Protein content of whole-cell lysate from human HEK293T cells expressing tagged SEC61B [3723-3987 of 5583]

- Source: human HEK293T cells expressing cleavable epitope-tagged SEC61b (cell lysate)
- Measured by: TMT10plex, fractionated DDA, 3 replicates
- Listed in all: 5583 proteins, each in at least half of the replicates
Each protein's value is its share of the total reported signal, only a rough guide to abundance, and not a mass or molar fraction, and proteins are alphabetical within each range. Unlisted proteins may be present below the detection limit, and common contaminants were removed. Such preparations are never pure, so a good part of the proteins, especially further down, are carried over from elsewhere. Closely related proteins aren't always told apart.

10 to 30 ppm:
Mth938 domain-containing protein (AAMDC): annotated in: cytoplasm; Lysophosphatidylserine lipase ABHD12 (ABHD12): annotated in: endoplasmic reticulum; Acyl-coenzyme A thioesterase 9, mitochondrial (ACOT9): annotated in: mitochondrion; Malonate--CoA ligase ACSF3, mitochondrial (ACSF3): annotated in: mitochondrion; Double-stranded RNA-specific editase 1 (ADARB1): annotated in: nucleus and nucleolus; Arf-GAP with GTPase, ANK repeat and PH domain-containing protein 3 (AGAP3): annotated in: cytoplasm; Proline-rich AKT1 substrate 1 (AKT1S1): annotated in: cytoplasm and cytosol; 5-aminolevulinate synthase, non-specific, mitochondrial (ALAS1): annotated in: mitochondrion; Alpha-1,2-mannosyltransferase ALG9 (ALG9): annotated in: endoplasmic reticulum; Alpha-ketoglutarate-dependent dioxygenase alkB homolog 7, mitochondrial (ALKBH7): annotated in: mitochondrion; Annexin A1 (ANXA1): annotated in: nucleus and cytoplasm; DNA dC->dU-editing enzyme APOBEC-3C (APOBEC3C): annotated in: nucleus and cytoplasm; MICOS complex subunit MIC26 (APOO): annotated in: mitochondrion and secreted; Serine/threonine-protein kinase A-Raf (ARAF); Protein ARK2N (ARK2N): annotated in: nucleus; ADP-ribosylation factor-like protein 8B (ARL8B): annotated in: late endosome membrane and lysosome; Actin-related protein 2/3 complex subunit 5-like protein (ARPC5L): annotated in: cytoplasm and cytoskeleton; Cyclic AMP-dependent transcription factor ATF-1 (ATF1): annotated in: nucleus; Autophagy protein 5 (ATG5): annotated in: cytoplasm and preautophagosomal structure membrane.
ATP synthase peripheral stalk subunit F6, mitochondrial (ATP5PF): annotated in: mitochondrion; Probable phospholipid-transporting ATPase IIB (ATP9B): annotated in: Golgi; ATP synthase mitochondrial F1 complex assembly factor 1 (ATPAF1): annotated in: mitochondrion; HMG box transcription factor BBX (BBX): annotated in: nucleus; BCL-6 corepressor-like protein 1 (BCORL1): annotated in: nucleus; Transcription factor TFIIIB component B'' homolog (BDP1): annotated in: nucleus; Golgin-45 (BLZF1): annotated in: Golgi and nucleus; TATA-binding protein-associated factor 172 (BTAF1): annotated in: nucleus; Protein BUD31 homolog (BUD31): annotated in: nucleus; UPF0415 protein C7orf25 (C7orf25); Histone-arginine methyltransferase CARM1 (CARM1): annotated in: nucleus and cytoplasm; Coiled-coil domain-containing protein 14 (CCDC14): annotated in: cytoplasm and cytoskeleton; Coiled-coil domain-containing protein 167 (CCDC167): annotated in: membrane; Coiled-coil domain-containing protein 43 (CCDC43); CD151 antigen (CD151): annotated in: cell membrane; Cdc42 effector protein 4 (CDC42EP4): annotated in: endomembrane system and cytoplasm; Borealin (CDCA8): annotated in: nucleus and nucleolus; Centrosomal protein of 41 kDa (CEP41): annotated in: cytoplasm and cytoskeleton; Ceramide kinase (CERK): annotated in: cytoplasm and cell membrane.
Chondroitin sulfate synthase 1 (CHSY1): annotated in: Golgi and secreted; Bis(monoacylglycero)phosphate synthase CLN5 (CLN5): annotated in: lysosome and membrane; Citramalyl-CoA lyase, mitochondrial (CLYBL): annotated in: mitochondrion; UMP-CMP kinase (CMPK1): annotated in: nucleus and cytoplasm; Cytochrome c oxidase assembly factor 1 homolog (COA1): annotated in: mitochondrion; Coilin (COIL): annotated in: nucleus and cajal body; Collagen alpha-1(XIV) chain (COL14A1): annotated in: secreted and extracellular space; Coatomer subunit epsilon (COPE): annotated in: cytoplasm and Golgi; Serine/threonine-protein phosphatase CPPED1 (CPPED1): annotated in: cytoplasm; Crk-like protein (CRKL); Cryptochrome-1 (CRY1): annotated in: cytoplasm and nucleus; Cystatin-B (CSTB): annotated in: cytoplasm and nucleus; Cytochrome P450 20A1 (CYP20A1): annotated in: membrane; Diacylglycerol lipase-beta (DAGLB): annotated in: cell membrane; Death-associated protein kinase 1 (DAPK1): annotated in: cytoplasm and cytoskeleton; Lipoamide acyltransferase component of branched-chain alpha-keto acid dehydrogenase complex, mitochondrial (DBT): annotated in: mitochondrion; Probable ATP-dependent RNA helicase DDX49 (DDX49): annotated in: nucleus and nucleolus; Derlin-1 (DERL1): annotated in: endoplasmic reticulum; Disco-interacting protein 2 homolog B (DIP2B): annotated in: cell projection and dendrite.
DnaJ homolog subfamily C member 14 (DNAJC14): annotated in: endoplasmic reticulum; Dedicator of cytokinesis protein 9 (DOCK9): annotated in: endomembrane system; tRNA-dihydrouridine(20) synthase [NAD(P)+]-like (DUS2): annotated in: cytoplasm and endoplasmic reticulum; Dynein light chain Tctex-type 1 (DYNLT1): annotated in: Golgi and cytoplasm; Selenocysteine-specific elongation factor (EEFSEC): annotated in: cytoplasm and nucleus; EF-hand domain-containing protein D1 (EFHD1): annotated in: mitochondrion; Translation initiation factor eIF2B subunit beta (EIF2B2): annotated in: cytoplasm and cytosol; Translation initiation factor eIF2B subunit delta (EIF2B4): annotated in: cytoplasm and cytosol; Ephrin type-A receptor 4 (EPHA4): annotated in: cell membrane and cell projection; Epidermal growth factor receptor kinase substrate 8 (EPS8): annotated in: cytoplasm and cell cortex; Exosome complex component RRP40 (EXOSC3): annotated in: cytoplasm and nucleus; Exostosin-2 (EXT2): annotated in: Golgi and endoplasmic reticulum; Oxaloacetate tautomerase FAHD2A, mitochondrial (FAHD2A): annotated in: mitochondrion; Protein FAM117B (FAM117B); Protein FAM177A1 (FAM177A1); Protein FAM83H (FAM83H): annotated in: cytoplasm and cytoskeleton; Protein FAM98A (FAM98A); F-box only protein 22 (FBXO22): annotated in: cytoplasm and nucleus; Formin-binding protein 4 (FNBP4).
Forkhead box protein O3 (FOXO3): annotated in: cytoplasm and cytosol; FRAS1-related extracellular matrix protein 2 (FREM2): annotated in: cell membrane; 40S small subunit processome assembly factor 1 (FSAF1): annotated in: chromosome and nucleus; Glycerophosphodiester phosphodiesterase 1 (GDE1): annotated in: cell membrane and cytoplasmic vesicle membrane; GDP-mannose 4,6 dehydratase (GMDS); Mannose-1-phosphate guanylyltransferase regulatory subunit alpha (GMPPA): annotated in: cytoplasm; Mannose-1-phosphate guanylyltransferase catalytic subunit beta (GMPPB): annotated in: cytoplasm; Golgin subfamily A member 7 (GOLGA7): annotated in: Golgi; G patch domain-containing protein 1 (GPATCH1); Glypican-1 (GPC1): annotated in: cell membrane and endosome; Glycerol-3-phosphate dehydrogenase 1-like protein (GPD1L): annotated in: cytoplasm; Beta-adrenergic receptor kinase 1 (GRK2): annotated in: cytoplasm and cell membrane; G protein-coupled receptor kinase 6 (GRK6): annotated in: membrane; Glucoside xylosyltransferase 1 (GXYLT1): annotated in: membrane; Serine/threonine-protein kinase haspin (HASPIN): annotated in: nucleus and chromosome; Beta-hexosaminidase subunit beta (HEXB): annotated in: lysosome and cytoplasmic vesicle; High mobility group protein HMG-I/HMG-Y (HMGA1): annotated in: nucleus and chromosome; High mobility group nucleosome-binding domain-containing protein 3 (HMGN3): annotated in: nucleus; Homer protein homolog 1 (HOMER1): annotated in: cytoplasm and postsynaptic density.
Protein Hook homolog 2 (HOOK2): annotated in: cytoplasm and cytoskeleton; Homeobox protein Hox-B9 (HOXB9): annotated in: nucleus; Protein HTATIP2 (HTATIP2): annotated in: cytoplasm; Intraflagellar transport protein 27 homolog (IFT27): annotated in: cell projection and cilium; Phosphatidylinositol 3,4,5-trisphosphate 5-phosphatase 2 (INPPL1): annotated in: cytoplasm and cytosol; Insulin receptor (INSR): annotated in: cell membrane and late endosome; Interferon-stimulated 20 kDa exonuclease-like 2 (ISG20L2): annotated in: nucleus and nucleolus; Integrin alpha-6 (ITGA6): annotated in: cell membrane; Histone acetyltransferase KAT8 (KAT8): annotated in: nucleus and chromosome; Kinesin-like protein KIF1A (KIF1A): annotated in: cytoplasm and cytoskeleton; Histone-lysine N-methyltransferase KMT5B (KMT5B): annotated in: nucleus and chromosome; Serine/threonine-protein kinase LATS1 (LATS1): annotated in: cytoplasm and cytoskeleton; LIM domain-containing protein 1 (LIMD1): annotated in: cytoplasm and nucleus; LIM and senescent cell antigen-like-containing domain protein 1 (LIMS1): annotated in: cell junction and focal adhesion; Lipase maturation factor 2 (LMF2): annotated in: endoplasmic reticulum; Leucine-rich repeats and immunoglobulin-like domains protein 3 (LRIG3): annotated in: cell membrane and cytoplasmic vesicle membrane; Low-density lipoprotein receptor-related protein 1B (LRP1B): annotated in: membrane; Protein LSM12 (LSM12): annotated in: cytoplasm; U6 snRNA-associated Sm-like protein LSm3 (LSM3): annotated in: nucleus.
Mesencephalic astrocyte-derived neurotrophic factor (MANF): annotated in: secreted and endoplasmic reticulum; Mitogen-activated protein kinase kinase kinase 7 (MAP3K7): annotated in: cytoplasm and cell membrane; Protein max (MAX): annotated in: nucleus and cell projection; Membrane-bound acylglycerophosphatidylinositol O-acyltransferase MBOAT7 (MBOAT7): annotated in: endoplasmic reticulum; Mediator of RNA polymerase II transcription subunit 6 (MED6): annotated in: nucleus; E3 ubiquitin-protein ligase Midline-1 (MID1): annotated in: cytoplasm and cytoskeleton; GATOR2 complex protein MIOS (MIOS): annotated in: lysosome; Myeloid leukemia factor 1 (MLF1): annotated in: cytoplasm and nucleus; MMS19 nucleotide excision repair protein homolog (MMS19): annotated in: nucleus and cytoplasm; Mortality factor 4-like protein 2 (MORF4L2): annotated in: nucleus; DNA-3-methyladenine glycosylase (MPG): annotated in: cytoplasm and mitochondrion; M-phase phosphoprotein 9 (MPHOSPH9): annotated in: cytoplasm and cytoskeleton; RNA-binding protein Musashi homolog 1 (MSI1): annotated in: cytoplasm and nucleus; Transcription termination factor 3, mitochondrial (MTERF3): annotated in: mitochondrion; Unconventional myosin-Vc (MYO5C); Nuclear cap-binding protein subunit 2 (NCBP2): annotated in: nucleus and cytoplasm; NADH dehydrogenase [ubiquinone] 1 alpha subcomplex subunit 13 (NDUFA13): annotated in: mitochondrion and nucleus; NADH dehydrogenase [ubiquinone] 1 beta subcomplex subunit 8, mitochondrial (NDUFB8): annotated in: mitochondrion; Adaptin ear-binding coat-associated protein 1 (NECAP1): annotated in: cytoplasmic vesicle and clathrin-coated vesicle membrane.
Nectin-3 (NECTIN3): annotated in: cell membrane and postsynaptic cell membrane; Nuclear factor of activated T-cells, cytoplasmic 3 (NFATC3): annotated in: cytoplasm and nucleus; Nitric oxide-associated protein 1 (NOA1): annotated in: mitochondrion; Protein NPAT (NPAT): annotated in: nucleus and cajal body; Glucocorticoid receptor (NR3C1): annotated in: cytoplasm and nucleus; Diphosphoinositol polyphosphate phosphohydrolase NUDT4B (NUDT4B): annotated in: cytoplasm; Protein numb homolog (NUMB): annotated in: cell membrane and endosome membrane; Prolyl 3-hydroxylase OGFOD1 (OGFOD1): annotated in: cytoplasm and nucleus; Calcium release-activated calcium channel protein 1 (ORAI1): annotated in: cell membrane and basolateral cell membrane; Oxysterol-binding protein-related protein 10 (OSBPL10): annotated in: cytoplasm and cytoskeleton; tRNA N6-adenosine threonylcarbamoyltransferase (OSGEP): annotated in: cytoplasm and nucleus; Prolyl 3-hydroxylase 2 (P3H2): annotated in: endoplasmic reticulum and sarcoplasmic reticulum; Prolyl 3-hydroxylase 3 (P3H3): annotated in: endoplasmic reticulum; Pantothenate kinase 1 (PANK1): annotated in: cytoplasm and nucleus; Protein mono-ADP-ribosyltransferase PARP4 (PARP4): annotated in: cytoplasm and nucleus; Pre-B-cell leukemia transcription factor 1 (PBX1): annotated in: nucleus; Phosphoenolpyruvate carboxykinase [GTP], mitochondrial (PCK2): annotated in: mitochondrion; Pecanex-like protein 3 (PCNX3): annotated in: membrane; Ethanolamine-phosphate cytidylyltransferase (PCYT2).
Peflin (PEF1): annotated in: cytoplasm and endoplasmic reticulum; Xaa-Pro dipeptidase (PEPD); Peroxisomal membrane protein PEX13 (PEX13): annotated in: peroxisome; Glucose 1,6-bisphosphate synthase (PGM2L1): annotated in: cytoplasm and cytosol; Lysine-specific demethylase PHF2 (PHF2): annotated in: nucleus and nucleolus; Phosphatidylinositol N-acetylglucosaminyltransferase subunit A (PIGA): annotated in: endoplasmic reticulum; Phosphatidylinositol 3-kinase regulatory subunit gamma (PIK3R3); E3 ubiquitin-protein ligase Praja-1 (PJA1); DNA-directed RNA polymerase, mitochondrial (POLRMT): annotated in: mitochondrion; Liprin-beta-1 (PPFIBP1): annotated in: cytoplasm and cell cortex; RING-type E3 ubiquitin-protein ligase PPIL2 (PPIL2): annotated in: nucleus; Serine/threonine-protein phosphatase 2A 56 kDa regulatory subunit epsilon isoform (PPP2R5E): annotated in: cytoplasm; Serine/threonine-protein phosphatase 6 regulatory subunit 1 (PPP6R1): annotated in: cytoplasm; DNA primase small subunit (PRIM1); 5'-AMP-activated protein kinase catalytic subunit alpha-1 (PRKAA1): annotated in: cytoplasm and nucleus; Protein kinase C alpha type (PRKCA): annotated in: cytoplasm and cell membrane; Phosphoribosyl pyrophosphate synthase-associated protein 1 (PRPSAP1); Proline-serine-threonine phosphatase-interacting protein 2 (PSTPIP2): annotated in: cytoplasm and membrane; Phosphatidylserine synthase 2 (PTDSS2): annotated in: endoplasmic reticulum.
Focal adhesion kinase 1 (PTK2): annotated in: cell junction and focal adhesion; Protein tyrosine phosphatase type IVA 1 (PTP4A1): annotated in: cell membrane and early endosome; Serine/threonine-protein phosphatase 2A activator (PTPA): annotated in: cytoplasm and nucleus; Tyrosine-protein phosphatase non-receptor type 9 (PTPN9): annotated in: cytoplasm; Receptor-type tyrosine-protein phosphatase N2 (PTPRN2): annotated in: cytoplasmic vesicle and secretory vesicle membrane; tRNA pseudouridine(38/39) synthase (PUS3): annotated in: nucleus; Periodic tryptophan protein 1 homolog (PWP1): annotated in: nucleus and nucleolus; Transcriptional regulator QRICH1 (QRICH1): annotated in: nucleus and cytoplasm; Queuine tRNA-ribosyltransferase accessory subunit 2 (QTRT2): annotated in: cytoplasm and mitochondrion; Rab11 family-interacting protein 5 (RAB11FIP5): annotated in: cytoplasm and recycling endosome membrane; Rab5 GDP/GTP exchange factor (RABGEF1): annotated in: cytoplasm and early endosome; Ras-related protein Ral-B (RALB): annotated in: cell membrane and midbody; RalA-binding protein 1 (RALBP1): annotated in: cell membrane and cytoplasm; Probable arginine--tRNA ligase, mitochondrial (RARS2): annotated in: mitochondrion; Rabenosyn-5 (RBSN): annotated in: cell membrane and early endosome membrane; RalBP1-associated Eps domain-containing protein 1 (REPS1): annotated in: membrane and clathrin-coated pit; Oligoribonuclease, mitochondrial (REXO2): annotated in: mitochondrion and cytoplasm; Replication factor C subunit 2 (RFC2): annotated in: nucleus; E3 ubiquitin-protein ligase RING1 (RING1): annotated in: nucleus.
RecQ-mediated genome instability protein 1 (RMI1): annotated in: nucleus; E3 ubiquitin-protein ligase RNF185 (RNF185): annotated in: mitochondrion and endoplasmic reticulum; mRNA-capping enzyme (RNGTT): annotated in: nucleus; RNA-binding protein with serine-rich domain 1 (RNPS1): annotated in: nucleus and cytoplasm; Roundabout homolog 2 (ROBO2): annotated in: membrane; X-linked retinitis pigmentosa GTPase regulator (RPGR): annotated in: cytoplasm and cytoskeleton; Regulatory-associated protein of mTOR (RPTOR): annotated in: lysosome and cytoplasm; Protein S100-A11 (S100A11): annotated in: cytoplasm and nucleus; Serine--tRNA ligase, mitochondrial (SARS2): annotated in: mitochondrion; Myotubularin-related protein 5 (SBF1): annotated in: cytoplasm and perinuclear region; Scavenger receptor class F member 2 (SCARF2): annotated in: membrane; Sodium channel and clathrin linker 1 (SCLT1): annotated in: cytoplasm and cytoskeleton; Protein transport protein Sec24A (SEC24A): annotated in: cytoplasmic vesicle and copii-coated vesicle membrane; Neuronal-specific septin-3 (SEPTIN3): annotated in: cytoplasm and cytoskeleton; Serine/threonine-protein kinase SIK2 (SIK2): annotated in: cytoplasm and endoplasmic reticulum; S-phase kinase-associated protein 1 (SKP1); Solute carrier family 12 member 4 (SLC12A4): annotated in: cell membrane; Solute carrier family 12 member 7 (SLC12A7): annotated in: cell membrane; Sodium bicarbonate cotransporter 3 (SLC4A7): annotated in: basolateral cell membrane and apical cell membrane.
Sodium/hydrogen exchanger 7 (SLC9A7): annotated in: Golgi and recycling endosome membrane; Solute carrier organic anion transporter family member 4A1 (SLCO4A1): annotated in: cell membrane; Stromal membrane-associated protein 2 (SMAP2): annotated in: cytoplasm; E3 ubiquitin-protein ligase SMURF2 (SMURF2): annotated in: nucleus and cytoplasm; Sorting nexin-9 (SNX9): annotated in: cytoplasmic vesicle membrane and cell membrane; Sortilin-related receptor (SORL1): annotated in: Golgi and endosome membrane; Kinetochore protein Spc25 (SPC25): annotated in: nucleus and chromosome; Metalloreductase STEAP3 (STEAP3): annotated in: endosome membrane; Striatin-interacting protein 1 (STRIP1): annotated in: cytoplasm; Sulfite oxidase, mitochondrial (SUOX): annotated in: mitochondrion; Pre-mRNA-splicing factor SYF2 (SYF2): annotated in: nucleus; Synaptogyrin-2 (SYNGR2): annotated in: cytoplasmic vesicle membrane and cytoplasmic vesicle; Transcription initiation factor TFIID subunit 2 (TAF2): annotated in: nucleus; TAF5-like RNA polymerase II p300/CBP-associated factor-associated factor 65 kDa subunit 5L (TAF5L): annotated in: nucleus; Transcription initiation factor TFIID subunit 6 (TAF6): annotated in: nucleus; Antigen peptide transporter 2 (TAP2): annotated in: endoplasmic reticulum; Threonine--tRNA ligase, mitochondrial (TARS2): annotated in: mitochondrion; Transcription elongation factor A protein 1 (TCEA1): annotated in: nucleus; Tyrosyl-DNA phosphodiesterase 1 (TDP1): annotated in: nucleus and cytoplasm.
Telomeric repeat-binding factor 2-interacting protein 1 (TERF2IP): annotated in: nucleus and cytoplasm; Peroxynitrite isomerase THAP4 (THAP4): annotated in: cytoplasm and nucleus; Metalloproteinase inhibitor 1 (TIMP1): annotated in: secreted; Transmembrane protein 209 (TMEM209): annotated in: membrane and nucleus; Cell cycle control protein 50A (TMEM30A): annotated in: membrane and cell membrane; TOM1-like protein 2 (TOM1L2); TRAF3-interacting protein 1 (TRAF3IP1): annotated in: cytoplasm and cytoskeleton; tRNA (guanine(37)-N(1))-methyltransferase (TRMT5): annotated in: mitochondrion and nucleus; tRNA (adenine(58)-N(1))-methyltransferase, mitochondrial (TRMT61B): annotated in: mitochondrion; Hamartin (TSC1): annotated in: lysosome and cytoplasm; 18S rRNA aminocarboxypropyltransferase (TSR3): annotated in: cytoplasm; Tetratricopeptide repeat protein 38 (TTC38); TELO2-interacting protein 1 homolog (TTI1): annotated in: cytoplasm; Gamma-tubulin complex component 3 (TUBGCP3): annotated in: cytoplasm and cytoskeleton; Twinkle mtDNA helicase (TWNK): annotated in: mitochondrion; Tyrosine-protein kinase receptor TYRO3 (TYRO3): annotated in: cell membrane; Ubiquitin-associated protein 2 (UBAP2): annotated in: nucleus and chromosome; Ubiquitin-conjugating enzyme E2 S (UBE2S); Ubiquitin-conjugating enzyme E2 T (UBE2T): annotated in: nucleus.
Ubiquitin conjugation factor E4 B (UBE4B): annotated in: cytoplasm and nucleus; Ubiquitin-fold modifier 1 (UFM1): annotated in: nucleus and cytoplasm; 2-hydroxyacylsphingosine 1-beta-galactosyltransferase (UGT8): annotated in: membrane and endoplasmic reticulum; Ubiquitin carboxyl-terminal hydrolase 36 (USP36): annotated in: nucleus and nucleolus; Vacuolar protein sorting-associated protein 33A (VPS33A): annotated in: cytoplasmic vesicle and late endosome membrane; Vacuolar protein sorting-associated protein 52 homolog (VPS52): annotated in: Golgi and endosome membrane; Vesicle transport through interaction with t-SNAREs homolog 1B (VTI1B): annotated in: early endosome membrane and late endosome membrane; Ubiquitin thioesterase OTU1 (YOD1): annotated in: cytoplasm; Zinc finger and BTB domain-containing protein 14 (ZBTB14): annotated in: nucleus; Zinc finger CCHC domain-containing protein 17 (ZCCHC17): annotated in: nucleus and nucleolus; Zinc finger CCHC domain-containing protein 7 (ZCCHC7): annotated in: nucleus and nucleolus; DBF4-type zinc finger-containing protein 2 (ZDBF2); Palmitoyltransferase ZDHHC17 (ZDHHC17): annotated in: Golgi and cytoplasmic vesicle membrane; Zinc finger protein 346 (ZNF346): annotated in: nucleus and nucleolus; Zinc finger protein 384 (ZNF384): annotated in: nucleus; Zinc finger protein 609 (ZNF609): annotated in: nucleus; Outer kinetochore KNL1 complex subunit ZWINT (ZWINT): annotated in: nucleus and chromosome; Zinc finger ZZ-type and EF-hand domain-containing protein 1 (ZZEF1).